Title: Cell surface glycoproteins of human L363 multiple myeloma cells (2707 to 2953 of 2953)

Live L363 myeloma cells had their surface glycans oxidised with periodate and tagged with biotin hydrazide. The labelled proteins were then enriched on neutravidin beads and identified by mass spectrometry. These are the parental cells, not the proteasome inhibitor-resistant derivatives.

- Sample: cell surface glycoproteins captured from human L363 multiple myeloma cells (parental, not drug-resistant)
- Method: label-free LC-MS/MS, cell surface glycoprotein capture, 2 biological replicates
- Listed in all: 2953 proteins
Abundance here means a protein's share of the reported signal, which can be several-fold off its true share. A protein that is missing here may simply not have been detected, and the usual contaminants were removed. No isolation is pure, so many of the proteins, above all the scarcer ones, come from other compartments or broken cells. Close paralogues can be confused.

Rank	Gene	Protein name	Share (ppm)	Detected in	Known location
2707	WDR76	WD repeat-containing protein 76	5.3	2/2	
2708	GLO1	Lactoylglutathione lyase	5.3	1/2	
2709	UFC1	Ubiquitin-fold modifier-conjugating enzyme 1	5.3	1/2	
2710	KDM3A	Lysine-specific demethylase 3A	5.3	1/2	cytoplasm and nucleus
2711	PRKACA	cAMP-dependent protein kinase catalytic subunit alpha	5.3	1/2	cytoplasm and cell membrane
2712	MSI2	RNA-binding protein Musashi homolog 2	5.3	2/2	cytoplasm
2713	TSR1	Pre-rRNA-processing protein TSR1 homolog	5.3	1/2	nucleus and nucleolus
2714	NDUFAF4	NADH dehydrogenase [ubiquinone] 1 alpha subcomplex assembly factor 4	5.2	1/2	mitochondrion and membrane
2715	ANKRD44	Serine/threonine-protein phosphatase 6 regulatory ankyrin repeat subunit B	5.2	1/2	
2716	ACSL1	Long-chain-fatty-acid--CoA ligase 1	5.2	2/2	mitochondrion and peroxisome
2717	CC2D1A	Coiled-coil and C2 domain-containing protein 1A	5.2	1/2	cytoplasm and nucleus
2718	CENPF	Centromere protein F	5.2	1/2	cytoplasm and perinuclear region
2719	SLC25A17	Peroxisomal membrane protein PMP34	5.2	1/2	cytoplasm and peroxisome
2720	KDM3B	Lysine-specific demethylase 3B	5.1	1/2	nucleus
2721	CCDC51	Mitochondrial potassium channel	5.1	1/2	mitochondrion
2722	QRICH1	Transcriptional regulator QRICH1	5.1	2/2	nucleus and cytoplasm
2723	MYL1/MYL3	Myosin light chain 1/3, skeletal muscle isoform	5.1	2/2	
2724	AGL	Glycogen debranching enzyme	5.1	1/2	cytoplasm
2725	MARK2	Serine/threonine-protein kinase MARK2	5	1/2	cell membrane and cytoplasm
2726	NUP50	Nuclear pore complex protein Nup50	5	1/2	nucleus and nuclear pore complex
2727	RIOK1	Serine/threonine-protein kinase RIO1	5	1/2	cytoplasm and cytosol
2728	MIPEP	Mitochondrial intermediate peptidase	5	2/2	mitochondrion
2729	NAA50	N-alpha-acetyltransferase 50	5	1/2	cytoplasm and nucleus
2730	PPTC7	Protein phosphatase PTC7 homolog	5	2/2	mitochondrion
2731	AARSD1	Alanyl-tRNA editing protein Aarsd1	5	1/2	cytoplasm
2732	WDR44	WD repeat-containing protein 44	5	2/2	cytoplasm and cytosol
2733	AASS	Alpha-aminoadipic semialdehyde synthase, mitochondrial	5	1/2	mitochondrion
2734	GRHPR	Glyoxylate reductase/hydroxypyruvate reductase	4.9	1/2	
2735	GPR89B/GPR89A	Golgi pH regulator B	4.9	1/2	Golgi
2736	DBN1	Drebrin	4.9	1/2	cytoplasm and cell projection
2737	ALDH3A2	Aldehyde dehydrogenase family 3 member A2	4.9	2/2	microsome membrane and endoplasmic reticulum
2738	NFKB2	Nuclear factor NF-kappa-B p100 subunit	4.9	1/2	nucleus and cytoplasm
2739	NGLY1	Peptide-N(4)-(N-acetyl-beta-glucosaminyl)asparagine amidase	4.9	1/2	cytoplasm
2740	KDM1A	Lysine-specific histone demethylase 1A	4.9	1/2	nucleus and chromosome
2741	FRMD6	FERM domain-containing protein 6	4.9	2/2	cytoplasm and cell membrane
2742	LTV1	Protein LTV1 homolog	4.8	1/2	cytoplasm
2743	THEMIS	Protein THEMIS	4.8	1/2	cytoplasm and nucleus
2744	PPIP5K2/PPIP5K1	Inositol hexakisphosphate and diphosphoinositol-pentakisphosphate kinase 2	4.8	2/2	cytoplasm and cytosol
2745	PFDN5	Prefoldin subunit 5	4.8	2/2	nucleus and cytoplasm
2746	GSK3B	Glycogen synthase kinase-3 beta	4.7	2/2	cytoplasm and nucleus
2747	COG6	Conserved oligomeric Golgi complex subunit 6	4.7	1/2	Golgi
2748	MET	Hepatocyte growth factor receptor	4.7	1/2	membrane and secreted
2749	VPS11	Vacuolar protein sorting-associated protein 11 homolog	4.7	1/2	endosome and late endosome membrane
2750	RPS6KA1	Ribosomal protein S6 kinase alpha-1	4.7	1/2	nucleus and cytoplasm
2751	RRP8	Ribosomal RNA-processing protein 8	4.6	2/2	nucleus and nucleolus
2752	CHD7	Chromodomain-helicase-DNA-binding protein 7	4.6	2/2	nucleus and nucleolus
2753	ZNF316	Zinc finger protein 316	4.6	2/2	nucleus
2754	RNGTT	mRNA-capping enzyme	4.6	1/2	nucleus
2755	ANKRD13A	Ankyrin repeat domain-containing protein 13A	4.6	2/2	cell membrane and late endosome
2756	CYBB	NADPH oxidase 2	4.6	1/2	cell membrane
2757	RUFY3	Protein RUFY3	4.6	2/2	cytoplasm and endomembrane system
2758	PPP2R2D	Serine/threonine-protein phosphatase 2A 55 kDa regulatory subunit B delta isoform	4.6	1/2	cytoplasm
2759	SFXN2	Sideroflexin-2	4.5	1/2	mitochondrion
2760	SACS	Sacsin	4.5	1/2	cytoplasm
2761	MFSD10	Major facilitator superfamily domain-containing protein 10	4.5	2/2	nucleus and cell membrane
2762	DMAP1	DNA methyltransferase 1-associated protein 1	4.5	1/2	nucleus and cytoplasm
2763	EDEM2	ER degradation-enhancing alpha-mannosidase-like protein 2	4.5	1/2	endoplasmic reticulum
2764	ITPR1	Inositol 1,4,5-trisphosphate-gated calcium channel ITPR1	4.5	1/2	endoplasmic reticulum and cytoplasmic vesicle
2765	LRP10	Low-density lipoprotein receptor-related protein 10	4.4	1/2	membrane and coated pit
2766	SRSF10	Serine/arginine-rich splicing factor 10	4.4	1/2	nucleus and cytoplasm
2767	PANK4	4'-phosphopantetheine phosphatase	4.4	1/2	cytoplasm
2768	KYAT3	Kynurenine--oxoglutarate transaminase 3	4.4	1/2	
2769	MYG1	MYG1 exonuclease	4.3	1/2	nucleus and nucleoplasm
2770	POLA1	DNA polymerase alpha catalytic subunit	4.3	1/2	nucleus and cytoplasm
2771	PHF8	Histone lysine demethylase PHF8	4.3	1/2	nucleus and nucleolus
2772	EXOSC4	Exosome complex component RRP41	4.3	1/2	cytoplasm and nucleus
2773	ANKHD1	Ankyrin repeat and KH domain-containing protein 1	4.3	1/2	cytoplasm
2774	RRP15	RRP15-like protein	4.2	2/2	
2775	SLCO3A1	Solute carrier organic anion transporter family member 3A1	4.2	1/2	basolateral cell membrane and apical cell membrane
2776	EML2	Echinoderm microtubule-associated protein-like 2	4.2	1/2	cytoplasm and cytoskeleton
2777	PSME4	Proteasome activator complex subunit 4	4.2	2/2	cytoplasm and cytosol
2778	FOXRED1	FAD-dependent oxidoreductase domain-containing protein 1	4.2	1/2	mitochondrion
2779	KCNAB2	Voltage-gated potassium channel subunit beta-2	4.2	1/2	cytoplasm and membrane
2780	SEC61G	Protein transport protein Sec61 subunit gamma	4.1	1/2	endoplasmic reticulum
2781	BTN3A3	Butyrophilin subfamily 3 member A3	4.1	1/2	cell membrane
2782	IL21R	Interleukin-21 receptor	4.1	1/2	membrane
2783	UHRF1	E3 ubiquitin-protein ligase UHRF1	4.1	1/2	nucleus
2784	BCR	Breakpoint cluster region protein	4.1	1/2	postsynaptic density and cell projection
2785	GCLM	Glutamate--cysteine ligase regulatory subunit	4.1	1/2	
2786	PARD3	Partitioning defective 3 homolog	4.1	1/2	cytoplasm and endomembrane system
2787	SRGAP2	SLIT-ROBO Rho GTPase-activating protein 2	4	1/2	cell membrane and cell projection
2788	SLC35A1	CMP-sialic acid transporter	4	1/2	Golgi
2789	PPP5C	Serine/threonine-protein phosphatase 5	4	1/2	nucleus and cytoplasm
2790	CDC40	Pre-mRNA-processing factor 17	4	2/2	nucleus
2791	NLN	Neurolysin, mitochondrial	4	1/2	mitochondrion and cytoplasm
2792	MGAT5	Alpha-1,6-mannosylglycoprotein 6-beta-N-acetylglucosaminyltransferase A	4	1/2	Golgi and secreted
2793	FARP2	FERM, ARHGEF and pleckstrin domain-containing protein 2	4	2/2	
2794	COPS5	COP9 signalosome complex subunit 5	4	1/2	cytoplasm and cytosol
2795	AIP	AH receptor-interacting protein	4	1/2	cytoplasm
2796	INTS6	Integrator complex subunit 6	3.9	1/2	nucleus and chromosome
2797	ADK	Adenosine kinase	3.9	1/2	nucleus and cytoplasm
2798	PRMT3	Protein arginine N-methyltransferase 3	3.9	1/2	cytoplasm and cytosol
2799	FAHD1	Oxaloacetate tautomerase FAHD1, mitochondrial	3.9	1/2	mitochondrion and cytoplasm
2800	SLC30A9	Proton-coupled zinc antiporter SLC30A9, mitochondrial	3.9	1/2	mitochondrion and nucleus
2801	TIMM13	Mitochondrial import inner membrane translocase subunit Tim13	3.9	1/2	mitochondrion
2802	WNK1	Serine/threonine-protein kinase WNK1	3.9	1/2	cytoplasm and nucleus
2803	JAM2	Junctional adhesion molecule B	3.8	1/2	cell membrane and cell junction
2804	DPP7	Dipeptidyl peptidase 2	3.8	1/2	lysosome and cytoplasmic vesicle
2805	HLTF	Helicase-like transcription factor	3.8	2/2	cytoplasm and nucleus
2806	IGF2BP2	Insulin-like growth factor 2 mRNA-binding protein 2	3.8	1/2	nucleus and cytoplasm
2807	ADAM19	Disintegrin and metalloproteinase domain-containing protein 19	3.8	1/2	membrane
2808	SARNP	SAP domain-containing ribonucleoprotein	3.8	1/2	nucleus
2809	PRUNE1	Exopolyphosphatase PRUNE1	3.8	1/2	cytoplasm and nucleus
2810	AFTPH	Aftiphilin	3.8	1/2	cytoplasm and perinuclear region
2811	CHEK1	Serine/threonine-protein kinase Chk1	3.7	1/2	nucleus and chromosome
2812	CUX1	Protein CASP	3.7	1/2	Golgi
2813	APOBEC3C	DNA dC->dU-editing enzyme APOBEC-3C	3.7	1/2	nucleus and cytoplasm
2814	NKTR	NK-tumor recognition protein	3.7	1/2	cell membrane
2815	NUDT1	Oxidized purine nucleoside triphosphate hydrolase	3.7	1/2	cytoplasm and cytosol
2816	PPIL1	Peptidyl-prolyl cis-trans isomerase-like 1	3.7	1/2	nucleus
2817	EFNB2	Ephrin-B2	3.7	2/2	cell membrane and cell junction
2818	LANCL2	LanC-like protein 2	3.7	1/2	nucleus and cytoplasm
2819	MAVS	Mitochondrial antiviral-signaling protein	3.7	2/2	mitochondrion and peroxisome
2820	WRNIP1	ATPase WRNIP1	3.7	2/2	nucleus and cytoplasm
2821	ADGRG5	Adhesion G-protein coupled receptor G5	3.6	1/2	cell membrane
2822	TNFSF9	Tumor necrosis factor ligand superfamily member 9	3.6	1/2	membrane
2823	HERC2	E3 ubiquitin-protein ligase HERC2	3.6	1/2	cytoplasm and cytoskeleton
2824	AUH	Methylglutaconyl-CoA hydratase, mitochondrial	3.6	1/2	mitochondrion
2825	PEX16	Peroxisomal membrane protein PEX16	3.5	1/2	peroxisome
2826	FOXRED2	FAD-dependent oxidoreductase domain-containing protein 2	3.5	1/2	endoplasmic reticulum
2827	CAPN2	Calpain-2 catalytic subunit	3.5	1/2	cytoplasm and cell membrane
2828	SMG7	Nonsense-mediated mRNA decay factor SMG7	3.5	2/2	cytoplasm and nucleus
2829	RDH13	Retinol dehydrogenase 13	3.5	1/2	mitochondrion
2830	MBOAT1	Membrane-bound glycerophospholipid O-acyltransferase 1	3.5	1/2	endoplasmic reticulum
2831	ANAPC5	Anaphase-promoting complex subunit 5	3.5	1/2	nucleus and cytoplasm
2832	INTS4	Integrator complex subunit 4	3.5	1/2	nucleus and cytoplasm
2833	IDH2	Isocitrate dehydrogenase [NADP], mitochondrial	3.5	2/2	mitochondrion
2834	SPC24	Kinetochore protein Spc24	3.4	1/2	nucleus and chromosome
2835	UTP3	Something about silencing protein 10	3.4	1/2	nucleus and nucleolus
2836	SLC16A7	Monocarboxylate transporter 2	3.4	1/2	cell membrane and basolateral cell membrane
2837	SESN2	Sestrin-2	3.4	1/2	cytoplasm
2838	SLC45A4	Solute carrier family 45 member 4	3.4	1/2	membrane
2839	TFB1M	Dimethyladenosine transferase 1, mitochondrial	3.4	1/2	mitochondrion
2840	PPP2R1B	Serine/threonine-protein phosphatase 2A 65 kDa regulatory subunit A beta isoform	3.3	1/2	
2841	THNSL1	Threonine synthase-like 1	3.3	1/2	
2842	VARS2	Valine--tRNA ligase, mitochondrial	3.3	1/2	mitochondrion
2843	LMAN2L	VIP36-like protein	3.3	1/2	endoplasmic reticulum and Golgi
2844	BPNT1	3'(2'),5'-bisphosphate nucleotidase 1	3.2	1/2	
2845	VBP1	Prefoldin subunit 3	3.2	1/2	cytoplasm and nucleus
2846	ACSF2	Medium-chain acyl-CoA ligase ACSF2, mitochondrial	3.2	1/2	mitochondrion
2847	LSM6	U6 snRNA-associated Sm-like protein LSm6	3.1	1/2	cytoplasm and nucleus
2848	PSMB1	Proteasome subunit beta type-1	3.1	1/2	cytoplasm and nucleus
2849	MIA2	Melanoma inhibitory activity protein 2	3.1	1/2	endoplasmic reticulum
2850	CREB1/ATF1	Cyclic AMP-responsive element-binding protein 1	3.1	1/2	nucleus
2851	NR2C2	Nuclear receptor subfamily 2 group C member 2	3.1	1/2	nucleus
2852	MAT2B	Methionine adenosyltransferase 2 subunit beta	3.1	1/2	
2853	PEX14	Peroxisomal membrane protein PEX14	3.1	1/2	peroxisome
2854	FAM98B	Protein FAM98B	3.1	1/2	nucleus and cytoplasm
2855	VPS26B	Vacuolar protein sorting-associated protein 26B	3.1	1/2	cytoplasm and membrane
2856	NSD2	Histone-lysine N-methyltransferase NSD2	3.1	1/2	nucleus and chromosome
2857	ORC1	Origin recognition complex subunit 1	3	1/2	nucleus
2858	PSMG1	Proteasome assembly chaperone 1	3	1/2	cytoplasm and endoplasmic reticulum
2859	TLE3	Transducin-like enhancer protein 3	3	1/2	nucleus
2860	SMYD3	Histone-lysine N-methyltransferase SMYD3	3	1/2	cytoplasm and nucleus
2861	OCIAD1	OCIA domain-containing protein 1	3	1/2	endosome
2862	RAD23B	UV excision repair protein RAD23 homolog B	3	1/2	nucleus and cytoplasm
2863	PSMB4	Proteasome subunit beta type-4	2.9	1/2	cytoplasm and nucleus
2864	DOCK11	Dedicator of cytokinesis protein 11	2.9	1/2	
2865	USP39	Ubiquitin carboxyl-terminal hydrolase 39	2.9	1/2	nucleus
2866	LY6H	Lymphocyte antigen 6H	2.8	1/2	cell membrane
2867	ETFA	Electron transfer flavoprotein subunit alpha, mitochondrial	2.8	2/2	mitochondrion
2868	NAALAD2	N-acetylated-alpha-linked acidic dipeptidase 2	2.8	1/2	cell membrane
2869	IPO13	Importin-13	2.8	2/2	cytoplasm and nucleus
2870	BRAT1	Integrator complex assembly factor BRAT1	2.8	1/2	nucleus and cytoplasm
2871	TNFRSF1B	Tumor necrosis factor receptor superfamily member 1B	2.7	1/2	cell membrane and secreted
2872	MX2	Interferon-induced GTP-binding protein Mx2	2.7	1/2	cytoplasm and nucleus
2873	VPS37B	Vacuolar protein sorting-associated protein 37B	2.7	1/2	late endosome membrane
2874	ABCB8	Mitochondrial potassium channel ATP-binding subunit	2.7	1/2	mitochondrion
2875	SLK	STE20-like serine/threonine-protein kinase	2.7	1/2	cytoplasm
2876	VTA1	Vacuolar protein sorting-associated protein VTA1 homolog	2.7	1/2	cytoplasm and endosome membrane
2877	SARM1	NAD(+) hydrolase SARM1	2.7	1/2	cytoplasm and cell projection
2878	GRM4	Metabotropic glutamate receptor 4	2.7	1/2	cell membrane
2879	RAVER1	Ribonucleoprotein PTB-binding 1	2.7	1/2	nucleus and cytoplasm
2880	CPT2	Carnitine O-palmitoyltransferase 2, mitochondrial	2.7	1/2	mitochondrion
2881	LRIG3	Leucine-rich repeats and immunoglobulin-like domains protein 3	2.7	1/2	cell membrane and cytoplasmic vesicle membrane
2882	MTF2	Metal-response element-binding transcription factor 2	2.6	1/2	nucleus
2883	MCL1	Induced myeloid leukemia cell differentiation protein Mcl-1	2.6	1/2	membrane and cytoplasm
2884	CCNB1	G2/mitotic-specific cyclin-B1	2.6	1/2	cytoplasm and nucleus
2885	SLC8A1	Sodium/calcium exchanger 1	2.6	1/2	cell membrane
2886	CTDP1	RNA polymerase II subunit A C-terminal domain phosphatase	2.6	1/2	nucleus and cytoplasm
2887	ARIH2	E3 ubiquitin-protein ligase ARIH2	2.6	1/2	nucleus and cytoplasm
2888	PHIP	PH-interacting protein	2.5	1/2	nucleus
2889	GNPAT	Dihydroxyacetone phosphate acyltransferase	2.5	1/2	peroxisome
2890	MED16	Mediator of RNA polymerase II transcription subunit 16	2.5	1/2	nucleus
2891	PIGN	GPI ethanolamine phosphate transferase 1	2.5	1/2	endoplasmic reticulum
2892	B4GALNT1	Beta-1,4 N-acetylgalactosaminyltransferase 1	2.5	2/2	Golgi
2893	LRRC8B	Volume-regulated anion channel subunit LRRC8B	2.5	1/2	cell membrane and endoplasmic reticulum
2894	CCDC59	Thyroid transcription factor 1-associated protein 26	2.5	2/2	nucleus
2895	EIF3J	Eukaryotic translation initiation factor 3 subunit J	2.4	1/2	cytoplasm
2896	CLPB	Mitochondrial disaggregase	2.4	1/2	mitochondrion
2897	TMEM62	Transmembrane protein 62	2.4	1/2	membrane
2898	PIP4K2A/PIP4K2B	Phosphatidylinositol 5-phosphate 4-kinase type-2 alpha	2.4	1/2	cell membrane and nucleus
2899	LRWD1	Leucine-rich repeat and WD repeat-containing protein 1	2.4	1/2	nucleus and chromosome
2900	PTPN13	Tyrosine-protein phosphatase non-receptor type 13	2.4	1/2	cytoplasm and cytoskeleton
2901	LARP7	La-related protein 7	2.3	1/2	nucleus and nucleoplasm
2902	TRIM41	E3 ubiquitin-protein ligase TRIM41	2.3	1/2	cytoplasm and nucleus
2903	OTUD6B	Deubiquitinase OTUD6B	2.3	1/2	
2904	FBXW11/BTRC	F-box/WD repeat-containing protein 11	2.3	1/2	cytoplasm and nucleus
2905	CLK3	Dual specificity protein kinase CLK3	2.3	1/2	nucleus and cytoplasm
2906	LUC7L	Putative RNA-binding protein Luc7-like 1	2.2	1/2	
2907	UBXN4	UBX domain-containing protein 4	2.2	1/2	endoplasmic reticulum and nucleus
2908	ZMYND8	MYND-type zinc finger-containing chromatin reader ZMYND8	2.2	1/2	nucleus and chromosome
2909	SPATS2	Spermatogenesis-associated serine-rich protein 2	2.2	1/2	cytoplasm
2910	MEN1	Menin	2.1	1/2	nucleus
2911	NRG2	Pro-neuregulin-2, membrane-bound isoform	2.1	1/2	cell membrane and secreted
2912	LDLRAP1	Low density lipoprotein receptor adapter protein 1	2.1	1/2	cytoplasm
2913	LRRC14B	Leucine-rich repeat-containing protein 14B	2	1/2	
2914	TERF2IP	Telomeric repeat-binding factor 2-interacting protein 1	2	1/2	nucleus and cytoplasm
2915	CENPM	Centromere protein M	2	1/2	nucleus and cytoplasm
2916	CCDC126	Coiled-coil domain-containing protein 126	2	1/2	secreted
2917	PARS2	Probable proline--tRNA ligase, mitochondrial	2	1/2	mitochondrion
2918	TPM4	Tropomyosin alpha-4 chain	1.9	1/2	cytoplasm and cytoskeleton
2919	WDR62	WD repeat-containing protein 62	1.9	1/2	nucleus and cytoplasm
2920	STEEP1	STING ER exit protein	1.8	1/2	cytoplasm and endoplasmic reticulum
2921	WDR11	WD repeat-containing protein 11	1.7	1/2	cytoplasm and cytoskeleton
2922	TBCE	Tubulin-specific chaperone E	1.6	2/2	cytoplasm and cytoskeleton
2923	KIF3B/KIF3C	Kinesin-like protein KIF3B	1.5	1/2	cytoplasm and cytoskeleton
2924	DCTN3	Dynactin subunit 3	1.5	1/2	cytoplasm and cytoskeleton
2925	NLE1	Notchless protein homolog 1	1.5	1/2	nucleus and nucleolus
2926	AMPD3	AMP deaminase 3	1.5	1/2	
2927	BUD31	Protein BUD31 homolog	1.4	1/2	nucleus
2928	ATP6V1C1	V-type proton ATPase subunit C 1	1.3	1/2	cytoplasmic vesicle and secretory vesicle
2929	PTGES2	Prostaglandin E synthase 2	1.3	1/2	Golgi and cytoplasm
2930	TRIP12	E3 ubiquitin-protein ligase TRIP12	1.3	1/2	nucleus and nucleoplasm
2931	ABL2	Tyrosine-protein kinase ABL2	1.2	1/2	cytoplasm and cytoskeleton
2932	RABGGTB	Geranylgeranyl transferase type-2 subunit beta	1.1	1/2	
2933	WIZ	Protein Wiz	1.1	1/2	nucleus
2934	CRLF3	Cytokine receptor-like factor 3	1.1	1/2	cytoplasm
2935	UBE4B	Ubiquitin conjugation factor E4 B	1.1	1/2	cytoplasm and nucleus
2936	FAT1	Protocadherin Fat 1	1.1	1/2	cell membrane and nucleus
2937	PLEKHH3	Pleckstrin homology domain-containing family H member 3	1	1/2	
2938	ASPM	Abnormal spindle-like microcephaly-associated protein	1	1/2	cytoplasm and cytoskeleton
2939	AGTPBP1	Cytosolic carboxypeptidase 1	0.99	1/2	cytoplasm and cytosol
2940	SH3GL1	Endophilin-A2	0.99	1/2	cytoplasm and early endosome membrane
2941	PCMTD2	Protein-L-isoaspartate O-methyltransferase domain-containing protein 2	0.88	1/2	cytoplasm
2942	MAGEB2	Melanoma-associated antigen B2	0.86	1/2	
2943	SH2D3C	SH2 domain-containing protein 3C	0.84	1/2	cytoplasm and cell membrane
2944	HOOK3	Protein Hook homolog 3	0.76	1/2	cytoplasm and cytoskeleton
2945	GOPC	Golgi-associated PDZ and coiled-coil motif-containing protein	0.75	1/2	cytoplasm and Golgi
2946	PRKAR2B	cAMP-dependent protein kinase type II-beta regulatory subunit	0.72	1/2	cytoplasm and cell membrane
2947	C18orf21	UPF0711 protein C18orf21	0.72	1/2	
2948	SPAG9	C-Jun-amino-terminal kinase-interacting protein 4	0.52	1/2	cytoplasm and perinuclear region
2949	EIF2D	Eukaryotic translation initiation factor 2D	0.52	1/2	cytoplasm
2950	ZNF579	Zinc finger protein 579	0.45	1/2	nucleus
2951	KNOP1	Lysine-rich nucleolar protein 1	0.43	1/2	nucleus and nucleolus
2952	PARD3B	Partitioning defective 3 homolog B	0.2	1/2	endomembrane system and cell junction
2953	GLMN	Glomulin	0.17	1/2	